Sdk2, Sidekick cell adhesion molecule 2, Rattus norvegicus [A0A0G2K999]

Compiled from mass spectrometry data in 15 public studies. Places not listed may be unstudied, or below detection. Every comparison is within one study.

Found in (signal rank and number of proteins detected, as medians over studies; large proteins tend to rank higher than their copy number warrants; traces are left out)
- neurointermediate lobe of pituitary — #1700 of 7400 (2 studies, 1400 to 2100)
- frontal cortex — #1700 of 5800 (2 studies, 790 to 2600)
- medial prefrontal cortex — #1800 of 4500 (1 study)
- hippocampus — #3100 of 8000 (3 studies, 2300 to 4000)
- bone marrow mesenchymal stromal cells — #3700 of 7300 (1 study)
- nucleus accumbens — #3300 of 5900 (2 studies, 2400 to 4300)
- spinal cord — #3600 of 6700 (2 studies, 2300 to 4900)
- primitive heart tube — #3900 of 7100 (1 study)
- heart primordium — #4400 of 7200 (1 study)
- INS-1E cells — #5500 of 10000 (1 study)

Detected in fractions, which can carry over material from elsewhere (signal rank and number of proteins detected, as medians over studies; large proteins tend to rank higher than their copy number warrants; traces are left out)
- frontal cortex, synaptosomes — #550 of 6700 (1 study)
- cortical neurons, cell surface — #250 of 830 (1 study)